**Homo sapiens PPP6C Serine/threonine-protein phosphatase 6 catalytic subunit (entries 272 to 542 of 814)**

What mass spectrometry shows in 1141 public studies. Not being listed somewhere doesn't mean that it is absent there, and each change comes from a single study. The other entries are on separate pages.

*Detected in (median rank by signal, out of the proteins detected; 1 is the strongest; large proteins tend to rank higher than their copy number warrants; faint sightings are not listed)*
- U937 cells | #1800 of 5400 (6 studies, 1100 to 3000)
- intestinal organoid monolayers (Homo sapiens with microbial community) | #2000 of 6300 (1 study)
- MUTZ-3 cells | #1600 of 4200 (1 study)
- SW480 cells | #2000 of 6700 (8 studies, middle half 1500 to 2300)
- A549 cells (Homo sapiens with Simian adenovirus Y25 with Severe acute respiratory syndrome coronavirus 2) | #2000 of 6400 (1 study)
- MEL202 R625G-DEG cells | #2200 of 7900 (1 study)
- glioma stem cells | #2100 of 7000 (3 studies, 1800 to 2200)
- renal proximal tubular epithelial cells | #2200 of 7500 (1 study)
- UM-UC-3 cells | #1600 of 4100 (2 studies, 1100 to 2100)
- U2OS cells | #1800 of 5200 (18 studies, middle half 1700 to 2700)
- MD55A3 cells | #2200 of 7700 (1 study)
- leukemic stem/progenitor cells | #2200 of 7800 (1 study)
- HPAF-II cells | #1800 of 4900 (1 study)
- triple-negative breast cancer cells | #1200 of 2300 (1 study)
- Calu-3 cells (Homo sapiens with Severe acute respiratory syndrome coronavirus 2) | #2100 of 7400 (4 studies, 1800 to 2400)
- HUVEC | #2000 of 6500 (5 studies, 2000 to 2500)
- LX-2 cells | #2100 of 7300 (2 studies, 1400 to 2800)
- fibroblasts (Homo sapiens with human cytomegalovirus) | #2000 of 6600 (1 study)
- UPMM2 cells | #1400 of 3000 (1 study)
- brain endothelial cells | #2300 of 8500 (1 study)
- RD cells | #2200 of 7700 (2 studies, 2100 to 2300)
- BEAS-2B cells | #1800 of 5100 (2 studies, 1400 to 2200)
- LP-1 cells | #2300 of 8100 (1 study)
- A2780 cells | #2200 of 7300 (3 studies, 1800 to 2700)
- urothelial tumor cells | #1500 of 3700 (1 study)
- iPSC-derived endothelial cells | #2100 of 6700 (1 study)
- GAMG cells | #2100 of 7000 (2 studies, 2100 to 2200)
- LUHMES cells | #1700 of 4700 (2 studies, 1600 to 1900)
- SK-N-BE(2) cells (Homo sapiens with Human alphaherpesvirus 3) | #1900 of 5600 (1 study)
- umbilical vein endothelial cells | #1900 of 5600 (4 studies, 1300 to 3400)
- Kasumi-1 cells | #1600 of 4200 (3 studies, 460 to 1900)
- ML-2 cells | #1900 of 5800 (1 study)
- tear fluid | #1400 of 3100 (4 studies, 820 to 1500)
- MM.1S cells | #1900 of 5600 (8 studies, middle half 1700 to 2100)
- ocular surface | #1000 of 1600 (1 study)
- peripheral blood mononuclear cells | #2000 of 6100 (4 studies, 1100 to 2800)
- A-498 cells | #1900 of 5300 (2 studies, 1700 to 2100)
- cerebral cortex | #1900 of 5500 (4 studies, 660 to 3700)
- SNU-423 cells | #2100 of 6600 (1 study)
- LN-229 cells | #1400 of 2900 (1 study)
- glioblastoma cells | #2100 of 6800 (4 studies, 1600 to 2800)
- brain microvascular endothelial cells | #1800 of 4900 (5 studies, 1600 to 4000)
- MDA-MB-231 cells | #1800 of 4700 (33 studies, middle half 1400 to 2100)
- pelvis | #1900 of 5400 (1 study)
- MM6 cells | #2000 of 5900 (1 study)
- enteroids | #2100 of 6300 (1 study)
- LNCaP cells | #2100 of 6300 (5 studies, 940 to 2300)
- CD8+ T cells | #1400 of 2800 (2 studies, 1100 to 1600)
- PC-3 cells | #2100 of 6400 (9 studies, middle half 1700 to 3200)
- iPSC-derived cortical neurons | #1900 of 5500 (2 studies, 1800 to 2000)
- lung airway cells | #1000 of 1500 (1 study)
- bone marrow mesenchymal progenitor cells | #1500 of 3500 (1 study)
- urothelial cells (Homo sapiens with BK polyomavirus) | #2300 of 7500 (1 study)
- iPSC-derived cardiomyocytes | #2100 of 6200 (5 studies, 1300 to 4400)
- K029A cells | #2100 of 6600 (1 study)
- GSC456 glioblastoma stem cells | #2200 of 7000 (1 study)
- LS180 cells | #2700 of 11000 (1 study)
- T47D cells | #1800 of 4800 (7 studies, 1200 to 2600)
- RPE1 cells | #1600 of 3800 (4 studies, 1300 to 2300)
- endothelial cells | #1700 of 4300 (1 study)
- Caki-1 cells | #1400 of 2800 (2 studies)
- induced neurons | #2200 of 7000 (4 studies, 1900 to 2500)
- pleura | #2000 of 5500 (1 study)
- cardiac endothelial cells | #2400 of 8400 (1 study)
- UT-7 cells | #2000 of 5900 (1 study)
- lung endothelial cells | #2400 of 8500 (1 study)
- NCI-H23 cells | #2100 of 6100 (2 studies, 1300 to 2800)
- NCI-H838 cells | #1500 of 3100 (1 study)
- HCT116 cells | #1900 of 5300 (31 studies, middle half 1600 to 2300)
- synovial membrane | #2200 of 7000 (1 study)
- DU145 cells | #2100 of 6200 (2 studies, 1500 to 2600)
- peripheral blood leukocytes | #1700 of 4100 (1 study)
- AsPC-1 cells | #1900 of 5300 (2 studies, 1200 to 2700)
- cortical organoids | #1900 of 4900 (4 studies, 1100 to 3300)
- gastric cancer cell lines | #2300 of 7500 (1 study)
- MDA-MB-468 cells | #2000 of 5600 (5 studies, 1200 to 2600)
- induced hepatocytes | #2000 of 5900 (1 study)
- mesenchymal stem cells | #1900 of 4800 (4 studies, 1600 to 2300)
- iPSC-derived neurons | #2200 of 6800 (6 studies, 1500 to 2500)
- SK-N-SH cells (Homo sapiens with Severe acute respiratory syndrome coronavirus 2) | #1800 of 4600 (1 study)
- BxPC-3 cells | #1600 of 3400 (2 studies, 1500 to 1600)
- Huh1 cells | #2100 of 5900 (2 studies, 1900 to 2200)
- WaGa cells (Homo sapiens with Merkel cell polyomavirus) | #1700 of 4200 (1 study)
- BT-549 cells | #2100 of 5900 (4 studies, 1700 to 2100)
- urothelial cells | #2300 of 7500 (1 study)
- Huh7 cells (Homo sapiens with Severe acute respiratory syndrome coronavirus 2) | #2100 of 5900 (2 studies, 1300 to 2800)
- U251 cells | #2000 of 5400 (3 studies, 1800 to 2400)
- SW1710 cells | #1400 of 2500 (1 study)
- MDA-MB-415 cells | #1700 of 4000 (1 study)
- H460 cells | #2200 of 6500 (1 study)
- liver endothelial cells | #2500 of 8400 (1 study)
- CHLA-266 cells | #1400 of 2700 (1 study)
- midbrain organoids | #1800 of 4400 (2 studies, 1700 to 1900)
- OE19 cells | #1500 of 3200 (1 study)
- cancer cell lines | #2300 of 6900 (2 studies, 1400 to 3100)
- A1847 cells | #1800 of 4400 (1 study)
- iPSC-derived neural cells | #2500 of 8300 (1 study)
- OCI-AML2 cells | #2000 of 5200 (2 studies, 1800 to 2100)
- IGROV1 cells | #2000 of 5200 (1 study)
- myotubes | #1600 of 3500 (2 studies, 1000 to 2200)
- 786-O cells | #1300 of 2200 (1 study)
- bladder cancer cell lines | #1900 of 4900 (1 study)
- hematopoietic stem cells | #1600 of 3500 (1 study)
- PEO1 cells | #2200 of 6300 (1 study)
- sonicate fluid | #1400 of 2700 (1 study)
- HEL cells | #2000 of 5500 (1 study)
- kidney tubular epithelial cells | #2600 of 9200 (1 study)
- OVCAR-8 cells | #2100 of 6000 (3 studies, 1000 to 3000)
- ventricular zone | #1400 of 2600 (1 study)
- cortical plate | #1400 of 2600 (1 study)
- CD34+ hematopoietic stem/progenitor cells | #2300 of 7000 (1 study)
- iPSC-derived macrophages | #1900 of 4500 (4 studies, 1700 to 2200)
- LS1034 cells | #2500 of 7900 (1 study)
- Capan-2 cells | #1900 of 4900 (1 study)
- BT40 cells | #1900 of 4600 (1 study)
- WPMY-1 cells | #1500 of 3100 (1 study)
- HCC1937 cells | #1800 of 4100 (1 study)
- hESC-derived organoids | #2300 of 7200 (1 study)
- stem cell-derived cardiomyocyte aggregates | #1700 of 4000 (1 study)
- pericytes (Homo sapiens with Human immunodeficiency virus 1 with Severe acute respiratory syndrome coronavirus 2) | #2200 of 6500 (1 study)
- ECRF24 cells | #1600 of 3300 (1 study)
- monocyte-derived dendritic cells | #1300 of 2100 (1 study)
- H4 neuroglioma cells | #1600 of 3500 (1 study)
- T-REx-293 cells | #2400 of 7100 (2 studies, 1700 to 3000)
- myoblasts | #1400 of 2700 (2 studies, 1100 to 1800)
- ES-2 cells | #2000 of 4800 (1 study)
- PLB-985 cells | #2200 of 5900 (1 study)
- H292 cells | #1200 of 1700 (1 study)
- olfactory bulb | #1500 of 2700 (1 study)
- iPSC-derived midbrain dopaminergic neurons | #2300 of 6800 (2 studies, 1700 to 3000)
- iPS cells | #1700 of 3800 (4 studies, 1600 to 2600)
- AC16 cells (Homo sapiens with Severe acute respiratory syndrome coronavirus 2) | #1900 of 4400 (1 study)
- monocyte-derived macrophages | #2000 of 5000 (8 studies, middle half 1700 to 2300)
- 22Rv1 cells | #2200 of 6000 (5 studies, 1400 to 2400)
- ARPE-19 cells | #2300 of 6600 (2 studies, 2000 to 2600)
- astrocytes | #1800 of 4000 (3 studies, 1200 to 1800)
- coronary artery endothelial cells | #2000 of 4700 (3 studies, 1000 to 2600)
- adipose tissue mast cells | #1500 of 3000 (1 study)
- neuroepithelial stem cells | #1600 of 3200 (1 study)
- neutrophils | #1600 of 3100 (4 studies, 840 to 2000)
- UPMM3 cells | #1600 of 3200 (1 study)
- CaOV3 cells | #2000 of 5000 (1 study)
- EA.hy926 cells | #2500 of 7900 (2 studies, 2500 to 2600)
- SK-MEL-2 cells | #2300 of 6600 (1 study)
- CD34+ bone marrow cells | #1800 of 4100 (1 study)
- pancreatic neuroendocrine neoplasm | #2400 of 7000 (1 study)
- HaCaT cells | #2200 of 5800 (5 studies, 1100 to 3000)
- kidney endothelial cells | #2700 of 8500 (1 study)
- astrocytes (Homo sapiens with Severe acute respiratory syndrome coronavirus 2) | #2200 of 5600 (1 study)
- NCI-H292 cells | #2200 of 6000 (1 study)
- pancreatic islets | #2100 of 5200 (2 studies, 1800 to 2400)
- OE33 cells | #2000 of 4600 (2 studies, 1800 to 2100)
- ovarian clear cell carcinoma cells | #2300 of 6100 (1 study)
- Caki-2 cells | #1700 of 3300 (1 study)
- RKO cells | #2200 of 5600 (8 studies, middle half 1600 to 2800)
- SET-2 cells | #2200 of 5900 (1 study)
- 1BR3-hTERT cells | #2500 of 7400 (1 study)
- skin tumor | #2300 of 6500 (1 study)
- MAST109 cells | #2700 of 8700 (1 study)
- Calu-3 cells | #2500 of 7400 (2 studies, 2200 to 2800)
- monocytes | #1600 of 3000 (3 studies, 970 to 1700)
- NCI-H2030 cells | #2200 of 5600 (2 studies, 2000 to 2400)
- COR-L24 cells | #2700 of 8500 (1 study)
- neuroblastoma cells | #1800 of 3800 (1 study)
- heart | #1900 of 4200 (3 studies, 1900 to 2300)
- HK-2 cells (Homo sapiens with Severe acute respiratory syndrome coronavirus 2) | #1900 of 4300 (1 study)
- prostate cancer cells | #2700 of 8400 (2 studies, 2100 to 3300)
- skin mast cells | #1600 of 2900 (1 study)
- MRC-5 cells | #2000 of 4700 (2 studies, 1500 to 2600)
- hepatic stellate cells | #2400 of 6400 (1 study)
- HFFF2 cells (Homo sapiens with Human betaherpesvirus 5) | #2400 of 6800 (1 study)
- endothelial colony forming cells | #2700 of 8300 (1 study)
- anterior lens capsule | #2200 of 5500 (1 study)
- transplanted colon organoids | #2400 of 6700 (1 study)
- SU-DIPGXIII cells | #1500 of 2600 (1 study)
- pericytes (Homo sapiens with Severe acute respiratory syndrome coronavirus 2) | #2400 of 6500 (1 study)
- skin-derived mast cells | #1900 of 4100 (1 study)
- DLD-1 cells | #1900 of 4200 (8 studies, middle half 1600 to 2000)
- HepG2 cells | #2300 of 6200 (19 studies, middle half 2100 to 3100)
- 3D bone model | #1700 of 3300 (1 study)
- skin organoid epidermis | #2500 of 7100 (1 study)
- colon cancer cells | #2300 of 6100 (1 study)
- craniopharyngioma | #1800 of 3600 (1 study)
- tumor-associated macrophages | #2000 of 4700 (2 studies, 1500 to 2600)
- SIG-M5 cells | #2300 of 5800 (1 study)
- blood outgrowth endothelial cells | #2700 of 8300 (1 study)
- SW48 cells | #1700 of 3400 (1 study)
- dermal fibroblasts | #2300 of 5700 (7 studies, 1400 to 3500)
- SK-MEL-28 cells | #2500 of 7000 (2 studies, 1800 to 3300)
- lentoid bodies | #2800 of 8700 (1 study)
- sputum | #1500 of 2600 (1 study)
- DKFZ-BT66 cells | #2300 of 5700 (1 study)
- RPTEC/TERT1 cells | #1700 of 3300 (2 studies, 1700 to 1800)
- esophagus | #2300 of 5900 (2 studies, 1900 to 2700)
- olfactory neuroepithelial cells | #1600 of 2900 (1 study)
- myoblasts (Homo sapiens with Zika virus) | #1700 of 3300 (1 study)
- SKM-1 cells | #2300 of 6000 (1 study)
- MKL-1 cells (Homo sapiens with Merkel cell polyomavirus) | #1900 of 3900 (1 study)
- 2102Ep cells | #1700 of 3200 (1 study)
- SCC61 cells | #1700 of 3300 (1 study)
- cardiac fibroblasts | #1900 of 3900 (1 study)
- Mast97 cells | #2800 of 8700 (1 study)
- RS4;11 cells | #2300 of 5800 (1 study)
- jejunal enterocytes | #2400 of 6200 (1 study)
- kidney cortex | #2400 of 6200 (1 study)
- SUIT-2 cells | #1400 of 2100 (1 study)
- SQ20B cells | #1700 of 3200 (1 study)
- JSQ-3 cells | #1700 of 3300 (1 study)
- HMEC-1 cells | #1800 of 3300 (1 study)
- U-87 MG cells | #2600 of 7400 (3 studies, 860 to 2800)
- astrocytes (Homo sapiens with Human immunodeficiency virus 1 with Severe acute respiratory syndrome coronavirus 2) | #2300 of 5600 (1 study)
- pheochromocytoma cells | #1900 of 3600 (1 study)
- N/TERT keratinocytes | #2100 of 4700 (1 study)
- granulosa cells | #2200 of 5200 (2 studies, 2000 to 2400)
- prefrontal cortex | #2900 of 8500 (1 study)
- imBMEP-A cells | #1800 of 3500 (1 study)
- interventricular septum | #2300 of 5400 (1 study)
- head and neck squamous cell carcinoma tumor | #3000 of 9200 (1 study)
- left ventricle myocardium | #1700 of 2800 (1 study)
- iPSC-derived midbrain progenitor cells | #2600 of 6700 (1 study)
- KURAMOCHI cells | #2200 of 5100 (1 study)
- lung adenocarcinoma cells | #2600 of 7100 (2 studies, 2300 to 3000)
- dermal lymphatic endothelial cells | #2100 of 4600 (1 study)
- thoracic aorta | #2600 of 6800 (1 study)
- bronchoalveolar lavage fluid | #1800 of 3300 (2 studies, 1400 to 2300)
- TT cells | #2800 of 8100 (1 study)
- DKFZ-BT40 cells | #2400 of 5600 (1 study)
- luminal progenitor cells | #2400 of 5800 (1 study)
- Hs 766T cells | #1400 of 2100 (1 study)
- ME-1 cells | #2400 of 5800 (1 study)
- urothelial tumoroids | #2000 of 3800 (1 study)
- colorectal tumor | #2300 of 5100 (4 studies, 1300 to 3900)
- low-density neutrophils | #1800 of 3200 (1 study)
- NT2-D1 cells | #2200 of 4800 (1 study)
- NBL-S cells | #2000 of 3900 (1 study)
- QH cells | #1900 of 3500 (1 study)
- kidney organoids | #2100 of 4200 (1 study)
- ACHN cells | #1900 of 3400 (1 study)
- colon | #2200 of 4600 (4 studies, 2000 to 2300)
- germinal vesicle oocytes | #2500 of 6000 (1 study)
- NCH82 cells | #1600 of 2600 (1 study)
- KCNR cells | #3000 of 8700 (1 study)
- cultured breast cell line | #2700 of 6900 (1 study)
- left atrium | #2300 of 5300 (1 study)
- frontal lobe | #1800 of 3000 (1 study)
- lung | #2500 of 5800 (5 studies, 1000 to 2700)
- HFF-1 cells | #2400 of 5400 (3 studies, 1400 to 2800)
- colon goblet cells | #2700 of 6800 (1 study)
- fibroblasts | #2400 of 5700 (6 studies, 1400 to 3200)
- paraganglioma | #1900 of 3500 (1 study)
- SW480 and SW620 cells | #2000 of 3700 (1 study)
- NB4 cells | #2300 of 4900 (2 studies, 2200 to 2400)
- IMR-32 cells | #1800 of 3200 (1 study)
- 1321N1 cells | #3400 of 11000 (1 study)
- breast | #2500 of 5900 (3 studies, 1800 to 3000)
- thyroid gland | #2100 of 4100 (2 studies, 1900 to 2300)
- liver | #2300 of 4900 (13 studies, middle half 2200 to 2600)
- D283 Med cells | #3200 of 9600 (1 study)
- PL-21 cells | #2500 of 5700 (1 study)
- gingival fibroblasts (Homo sapiens with Human alphaherpesvirus 1) | #2300 of 5200 (1 study)
- cardiac organoids | #2400 of 5200 (2 studies, 2200 to 2500)
- ovarian tumor | #2800 of 7300 (3 studies, 1800 to 2800)
- hepatocyte-like cells | #1900 of 3300 (1 study)
- lung microvascular endothelial cells | #2200 of 4600 (1 study)
- MRC-5 cells (Homo sapiens with Simian adenovirus Y25 with Severe acute respiratory syndrome coronavirus 2) | #2500 of 5900 (1 study)
- medulloblastoma | #2900 of 7700 (2 studies, 2600 to 3200)
- SK-HEP-1 cells | #2000 of 3600 (1 study)
- KM12 cells | #2700 of 6700 (1 study)
- SK-MEL-239 cells | #2200 of 4700 (1 study)
- NUGC cells | #1600 of 2200 (1 study)
- white matter | #2000 of 3600 (3 studies, 1600 to 2400)